== CL 68:6 ==

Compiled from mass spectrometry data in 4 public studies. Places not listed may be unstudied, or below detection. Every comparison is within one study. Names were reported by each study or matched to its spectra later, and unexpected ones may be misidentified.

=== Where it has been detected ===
  BT-549 cells (Homo sapiens): 1 study
  liver (Mus musculus): 1 study
  skeletal muscle (Mus musculus): 1 study
  inguinal adipose tissue (Mus musculus): 1 study
  perigonadal adipose tissue (Mus musculus): 1 study
  white adipose tissue (Mus musculus): 1 study

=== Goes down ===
  femoral muscle of male C57BL/6J mice | aged (112 weeks) vs young (8 weeks) | 1.5× (n=5)